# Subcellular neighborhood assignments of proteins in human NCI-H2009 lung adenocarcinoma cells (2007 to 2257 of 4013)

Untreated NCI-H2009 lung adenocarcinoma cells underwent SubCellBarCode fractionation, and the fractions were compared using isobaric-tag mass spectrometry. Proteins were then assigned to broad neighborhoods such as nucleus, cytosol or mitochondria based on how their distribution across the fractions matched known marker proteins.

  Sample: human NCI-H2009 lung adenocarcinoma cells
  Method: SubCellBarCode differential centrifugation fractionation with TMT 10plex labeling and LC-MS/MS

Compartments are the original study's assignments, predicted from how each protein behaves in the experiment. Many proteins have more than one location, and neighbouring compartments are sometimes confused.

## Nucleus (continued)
Gene name,Description,Note
DDX20,Probable ATP-dependent RNA helicase DDX20,
DDX21,Nucleolar RNA helicase 2,
DDX23,Probable ATP-dependent RNA helicase DDX23,
DDX27,Probable ATP-dependent RNA helicase DDX27,
DDX31,ATP-dependent DNA helicase DDX31,
DDX39A,ATP-dependent RNA helicase DDX39A,
DDX39B,Spliceosome RNA helicase DDX39B,
DDX42,ATP-dependent RNA helicase DDX42,
DDX46,Probable ATP-dependent RNA helicase DDX46,
DDX49,Probable ATP-dependent RNA helicase DDX49,
DDX5,Probable ATP-dependent RNA helicase DDX5,
DDX50,ATP-dependent RNA helicase DDX50,
DDX51,ATP-dependent RNA helicase DDX51,
DDX52,Probable ATP-dependent RNA helicase DDX52,
DDX54,ATP-dependent RNA helicase DDX54,
DDX55,ATP-dependent RNA helicase DDX55,
DDX56,Probable ATP-dependent RNA helicase DDX56,
DDX59,Probable ATP-dependent RNA helicase DDX59,
DDX60L,Probable ATP-dependent RNA helicase DDX60-like,
DEDD,Death effector domain-containing protein,
DEK,Protein DEK,
DFFB,DNA fragmentation factor subunit beta,
DGCR8,Microprocessor complex subunit DGCR8,
DHX15,ATP-dependent RNA helicase DHX15,
DHX16,Pre-mRNA-splicing factor ATP-dependent RNA helicase DHX16,
DHX34,Probable ATP-dependent RNA helicase DHX34,
DHX35,Probable ATP-dependent RNA helicase DHX35,
DHX36,ATP-dependent DNA/RNA helicase DHX36,
DHX37,Probable ATP-dependent RNA helicase DHX37,
DHX38,Pre-mRNA-splicing factor ATP-dependent RNA helicase PRP16,
DHX40,Probable ATP-dependent RNA helicase DHX40,
DHX57,Putative ATP-dependent RNA helicase DHX57,
DHX8,ATP-dependent RNA helicase DHX8,
DIABLO,Diablo IAP-binding mitochondrial protein,UniProt's location: mitochondrion and cytoplasm
DIDO1,Death-inducer obliterator 1,
DIMT1,Dimethyladenosine transferase,
DIS3,Exosome complex exonuclease RRP44,
DKC1,H/ACA ribonucleoprotein complex subunit DKC1,
DNAJC17,DnaJ homolog subfamily C member 17,
DNAJC8,DnaJ homolog subfamily C member 8,
DNASE2,Deoxyribonuclease-2-alpha,UniProt's location: lysosome
DNMT1,DNA (cytosine-5)-methyltransferase 1,
DNMT3A,DNA (cytosine-5)-methyltransferase 3A,
DNMT3B,DNA (cytosine-5)-methyltransferase 3B,
DNTTIP1,Deoxynucleotidyltransferase terminal-interacting protein 1,
DNTTIP2,Deoxynucleotidyltransferase terminal-interacting protein 2,
DONSON,Protein downstream neighbor of Son,
DOT1L,"Histone-lysine N-methyltransferase, H3 lysine-79 specific",
DPF1,Zinc finger protein neuro-d4,
DPF2,Zinc finger protein ubi-d4,
DPP7,Dipeptidyl peptidase 2,UniProt's location: lysosome and cytoplasmic vesicle
DR1,Protein Dr1,
DRAP1,Dr1-associated corepressor,
DROSHA,Ribonuclease 3,
DSCAM,Cell adhesion molecule DSCAM,UniProt's location: secreted and cell membrane
DSCC1,Sister chromatid cohesion protein DCC1,
DSN1,Kinetochore-associated protein DSN1 homolog,
DTL,Denticleless protein homolog,
DTX2,Probable E3 ubiquitin-protein ligase DTX2,
DUS1L,tRNA-dihydrouridine(16/17) synthase [NAD(P)(+)]-like,
DUS2,tRNA-dihydrouridine(20) synthase [NAD(P)+]-like,UniProt's location: cytoplasm and endoplasmic reticulum
DUS3L,tRNA-dihydrouridine(47) synthase [NAD(P)(+)]-like,
DUT,"Deoxyuridine 5'-triphosphate nucleotidohydrolase, mitochondrial",
DXO,Decapping and exoribonuclease protein,
E2F1,Transcription factor E2F1,
E2F3,Transcription factor E2F3,
E2F7,Transcription factor E2F7,
E2F8,Transcription factor E2F8,
E4F1,Transcription factor E4F1,
EAF1,ELL-associated factor 1,
EAPP,E2F-associated phosphoprotein,
EBNA1BP2,Probable rRNA-processing protein EBP2,
ECH1,"Delta(3,5)-Delta(2,4)-dienoyl-CoA isomerase, mitochondrial",UniProt's location: mitochondrion and peroxisome
ECM1,Extracellular matrix protein 1,UniProt's location: secreted and extracellular space
EEA1,Early endosome antigen 1,UniProt's location: cytoplasm and early endosome membrane
EED,Polycomb protein EED,
EFEMP1,EGF-containing fibulin-like extracellular matrix protein 1,UniProt's location: secreted and extracellular space
EHF,ETS homologous factor,
EHMT1,Histone-lysine N-methyltransferase EHMT1,
EHMT2,Histone-lysine N-methyltransferase EHMT2,
EIF4A3,Eukaryotic initiation factor 4A-III,
ELAC2,Zinc phosphodiesterase ELAC protein 2,
ELAVL1,ELAV-like protein 1,
ELAVL2,ELAV-like protein 2,
ELF1,ETS-related transcription factor Elf-1,
ELF2,ETS-related transcription factor Elf-2,
ELK1,ETS domain-containing protein Elk-1,
ELK4,ETS domain-containing protein Elk-4,
ELL,RNA polymerase II elongation factor ELL,
ELL2,RNA polymerase II elongation factor ELL2,
ELL3,RNA polymerase II elongation factor ELL3,
ELOA,Elongin-A,
ELOF1,Transcription elongation factor 1 homolog,
EME1,Structure-specific endonuclease subunit EME1,
EMG1,Ribosomal RNA small subunit methyltransferase NEP1,
EMSY,BRCA2-interacting transcriptional repressor EMSY,
ENDOG,"Endonuclease G, mitochondrial",UniProt's location: mitochondrion
ENGASE,Cytosolic endo-beta-N-acetylglucosaminidase,UniProt's location: cytoplasm and cytosol
ENTPD1,Ectonucleoside triphosphate diphosphohydrolase 1,UniProt's location: membrane and caveola
ENTPD5,Nucleoside diphosphate phosphatase ENTPD5,UniProt's location: endoplasmic reticulum and secreted
EOGT,EGF domain-specific O-linked N-acetylglucosamine transferase,UniProt's location: endoplasmic reticulum
EP300,Histone acetyltransferase p300,
EPC1,Enhancer of polycomb homolog 1,
EPM2AIP1,EPM2A-interacting protein 1,UniProt's location: endoplasmic reticulum
ERAP1,Endoplasmic reticulum aminopeptidase 1,UniProt's location: endoplasmic reticulum
ERAP2,Endoplasmic reticulum aminopeptidase 2,UniProt's location: endoplasmic reticulum
ERCC1,DNA excision repair protein ERCC-1,
ERCC2,General transcription and DNA repair factor IIH helicase subunit XPD,
ERCC3,General transcription and DNA repair factor IIH helicase/translocase subunit XPB,
ERCC4,DNA repair endonuclease XPF,
ERCC5,DNA excision repair protein ERCC-5,
ERCC6,Chimeric ERCC6-PGBD3 protein,
ERCC6L2,DNA excision repair protein ERCC-6-like 2,
ERCC8,DNA excision repair protein ERCC-8,
ERI1,3'-5' exoribonuclease 1,
ERO1A,ERO1-like protein alpha,UniProt's location: endoplasmic reticulum and Golgi
ERO1B,ERO1-like protein beta,UniProt's location: endoplasmic reticulum
ERP29,Endoplasmic reticulum resident protein 29,UniProt's location: endoplasmic reticulum and melanosome
ERP44,Endoplasmic reticulum resident protein 44,UniProt's location: endoplasmic reticulum
ESCO1,N-acetyltransferase ESCO1,
ESCO2,N-acetyltransferase ESCO2,
ESRRA,Steroid hormone receptor ERR1,
ESRRB,Steroid hormone receptor ERR2,
ESS2,Splicing factor ESS-2 homolog,
ETAA1,Ewing's tumor-associated antigen 1,
ETFBKMT,Electron transfer flavoprotein beta subunit lysine methyltransferase,UniProt's location: cytoplasm and mitochondrion
ETS1,Protein C-ets-1,
ETV3,ETS translocation variant 3,
ETV4,ETS translocation variant 4,
ETV6,Transcription factor ETV6,
EWSR1,RNA-binding protein EWS,
EXO1,Exonuclease 1,
EXOSC1,Exosome complex component CSL4,
EXOSC10,Exosome complex component 10,
EXOSC2,Exosome complex component RRP4,
EXOSC3,Exosome complex component RRP40,
EXOSC4,Exosome complex component RRP41,
EXOSC5,Exosome complex component RRP46,
EXOSC6,Exosome complex component MTR3,
EXOSC7,Exosome complex component RRP42,
EXOSC8,Exosome complex component RRP43,
EXOSC9,Exosome complex component RRP45,
EYA3,Protein phosphatase EYA3,
EYA4,Protein phosphatase EYA4,
EZH1,Histone-lysine N-methyltransferase EZH1,
EZH2,Histone-lysine N-methyltransferase EZH2,
FAAP20,Fanconi anemia core complex-associated protein 20,
FAM111A,Serine protease FAM111A,
FAM111B,Serine protease FAM111B,
FAM118B,Protein FAM118B,
FAM120A,Constitutive coactivator of PPAR-gamma-like protein 1,UniProt's location: cytoplasm and cell membrane
FAM120C,Constitutive coactivator of PPAR-gamma-like protein 2,
FAM133B,Protein FAM133B,
FAM136A,Protein FAM136A,
FAM169A,Soluble lamin-associated protein of 75 kDa,
FAM193A,Protein FAM193A,
FAM199X,Protein FAM199X,
FAM204A,Protein FAM204A,
FAM32A,Protein FAM32A,
FAM50A,Protein FAM50A,
FAM50B,Protein FAM50B,
FAM76A,Protein FAM76A,
FAM76B,Protein FAM76B,
FAM98A,Protein FAM98A,
FAM98B,Protein FAM98B,
FANCC,Fanconi anemia group C protein,
FANCD2,Fanconi anemia group D2 protein,
FANCE,Fanconi anemia group E protein,
FANCI,Fanconi anemia group I protein,
FANCM,Fanconi anemia group M protein,
FAT3,Protocadherin Fat 3,UniProt's location: membrane
FAU,Ubiquitin-like FUBI-ribosomal protein eS30 fusion protein,
FBL,rRNA 2'-O-methyltransferase fibrillarin,
FBLL1,RNA 2'-O-methyltransferase FBLL1,
FBRS,Probable fibrosin-1,
FBRSL1,Fibrosin-1-like protein,
FBXL12,F-box/LRR-repeat protein 12,
FBXL14,F-box/LRR-repeat protein 14,UniProt's location: cytoplasm
FBXL17,F-box/LRR-repeat protein 17,
FBXL19,F-box/LRR-repeat protein 19,
FBXL3,F-box/LRR-repeat protein 3,
FBXL6,F-box/LRR-repeat protein 6,
FBXO18,F-box DNA helicase 1,
FBXO22,F-box only protein 22,
FBXO25,F-box only protein 25,
FBXO33,F-box only protein 33,
FBXO38,F-box only protein 38,
FBXO44,F-box only protein 44,
FBXO46,F-box only protein 46,
FBXW4,F-box/WD repeat-containing protein 4,
FBXW7,F-box/WD repeat-containing protein 7,
FCF1,rRNA-processing protein FCF1 homolog,
FEN1,Flap endonuclease 1,
FGB,Fibrinogen beta chain,UniProt's location: secreted
FGG,Fibrinogen gamma chain,UniProt's location: secreted
FHL2,Four and a half LIM domains protein 2,
FIGNL1,Fidgetin-like protein 1,
FIP1L1,Pre-mRNA 3'-end-processing factor FIP1,
FIZ1,Flt3-interacting zinc finger protein 1,
FKBP14,Peptidyl-prolyl cis-trans isomerase FKBP14,UniProt's location: endoplasmic reticulum
FKBP2,Peptidyl-prolyl cis-trans isomerase FKBP2,UniProt's location: endoplasmic reticulum
FKBP5,Peptidyl-prolyl cis-trans isomerase FKBP5,
FKBP7,Peptidyl-prolyl cis-trans isomerase FKBP7,UniProt's location: endoplasmic reticulum
FKBP9,Peptidyl-prolyl cis-trans isomerase FKBP9,UniProt's location: endoplasmic reticulum
FLRT2,Leucine-rich repeat transmembrane protein FLRT2,UniProt's location: cell membrane and endoplasmic reticulum
FLYWCH1,FLYWCH-type zinc finger-containing protein 1,
FLYWCH2,FLYWCH family member 2,
FMC1,Protein FMC1 homolog,UniProt's location: mitochondrion
FNBP4,Formin-binding protein 4,
FNIP2,Folliculin-interacting protein 2,UniProt's location: lysosome and cytoplasm
FOSB,Protein FosB,
FOSL2,Fos-related antigen 2,
FOXA1,Hepatocyte nuclear factor 3-alpha,
FOXC1,Forkhead box protein C1,
FOXG1,Forkhead box protein G1,
FOXJ2,Forkhead box protein J2,
FOXJ3,Forkhead box protein J3,
FOXK1,Forkhead box protein K1,
FOXK2,Forkhead box protein K2,
FOXM1,Forkhead box protein M1,
FOXN3,Forkhead box protein N3,
FOXP1,Forkhead box protein P1,
FOXP4,Forkhead box protein P4,
FRA10AC1,Protein FRA10AC1,
FRG1,Protein FRG1,
FSAF1,40S small subunit processome assembly factor 1,
FSTL3,Follistatin-related protein 3,
FTO,Alpha-ketoglutarate-dependent dioxygenase FTO,
FTSJ3,pre-rRNA 2'-O-ribose RNA methyltransferase FTSJ3,
FUBP1,Far upstream element-binding protein 1,
FUBP3,Far upstream element-binding protein 3,
FUCA1,Tissue alpha-L-fucosidase,UniProt's location: lysosome
FUCA2,Plasma alpha-L-fucosidase,UniProt's location: secreted
FUS,RNA-binding protein FUS,
FUT11,GDP-fucose protein O-fucosyltransferase 4,UniProt's location: endoplasmic reticulum
FXR1,RNA-binding protein FXR1,
FXR2,RNA-binding protein FXR2,UniProt's location: cytoplasm and cytoplasmic ribonucleoprotein granule
FYTTD1,UAP56-interacting factor,
FZR1,Fizzy-related protein homolog,
G3BP1,Ras GTPase-activating protein-binding protein 1,
G3BP2,Ras GTPase-activating protein-binding protein 2,UniProt's location: cytoplasm and stress granule
GAA,Lysosomal alpha-glucosidase,UniProt's location: lysosome
GABPA,GA-binding protein alpha chain,
GABPB1,GA-binding protein subunit beta-1,
GABPB2,GA-binding protein subunit beta-2,
GALNS,N-acetylgalactosamine-6-sulfatase,UniProt's location: lysosome
GANAB,Neutral alpha-glucosidase AB,UniProt's location: endoplasmic reticulum and Golgi
GANC,Neutral alpha-glucosidase C,
GAR1,H/ACA ribonucleoprotein complex subunit 1,
GATA3,Trans-acting T-cell-specific transcription factor GATA-3,
GATA6,Transcription factor GATA-6,